# Chaetomium thermophilum 60S ribosomal protein L28-like protein (CTHT_0067510)

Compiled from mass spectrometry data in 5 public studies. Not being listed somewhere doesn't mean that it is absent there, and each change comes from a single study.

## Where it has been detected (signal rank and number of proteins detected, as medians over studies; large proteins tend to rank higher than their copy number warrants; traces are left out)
* cultured cells [rank 110 of 5000 (1 study)]
* mycelium [rank 400 of 3700 (1 study)]

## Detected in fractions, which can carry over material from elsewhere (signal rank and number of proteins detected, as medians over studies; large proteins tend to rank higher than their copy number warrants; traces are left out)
* cultured cells, high-molecular-weight SEC fractions [rank 59 of 3000 (1 study)]

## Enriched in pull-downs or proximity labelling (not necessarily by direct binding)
* IgG-Sepharose TAP pull-outs from mycelium of Chaetomium thermophilum | Naa15 pull-down vs untagged wild-type control | 6-fold (n=3)
* anti-FLAG pull-downs from Chaetomium thermophilum membranes | SND3-TwinStrep/CCDC47-FLAG pull-down vs wild-type control pull-down | 2.2-fold (n=4)
* ribosome-pellet fraction of anti-FLAG pull-downs from Chaetomium thermophilum membranes | SND3-TwinStrep/CCDC47-FLAG pull-down vs wild-type control pull-down, both in the ribosome-pellet fraction | 3-fold (n=4)